# At2g42975 Myosin-G heavy chain-like protein, Arabidopsis thaliana [AT2G42975]

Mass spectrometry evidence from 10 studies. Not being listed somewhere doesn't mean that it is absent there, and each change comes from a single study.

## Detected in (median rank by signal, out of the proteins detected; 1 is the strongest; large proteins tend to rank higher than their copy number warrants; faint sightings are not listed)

whole plant [rank 2800 of 10000 (1 study)]
seedling [rank 2700 of 6100 (2 studies, 1900 to 3600)]
leaf [rank 2400 of 3700 (1 study)]
seed [rank 4300 of 7800 (1 study)]

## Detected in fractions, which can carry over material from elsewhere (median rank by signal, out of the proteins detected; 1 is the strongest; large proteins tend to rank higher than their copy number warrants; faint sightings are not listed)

leaf, thylakoid BN-PAGE band 3 [rank 45 of 380 (1 study)]
shoot, thylakoids [rank 460 of 2600 (1 study)]
leaf, thylakoid membranes [rank 540 of 2000 (1 study)]

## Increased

Cvi-0 vs Col-0, imbibed seeds, polysomal fraction — seeds of Arabidopsis thaliana accession Cvi-0 vs seeds of Arabidopsis thaliana accession Col-0 — 6.1x (n=3)

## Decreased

pNHP1 line vs wild type — leaves of 28-day-old Arabidopsis thaliana plants — 1.9x (n=3)
pNHP2 line vs wild type — leaves of 28-day-old Arabidopsis thaliana plants — 1.9x (n=3)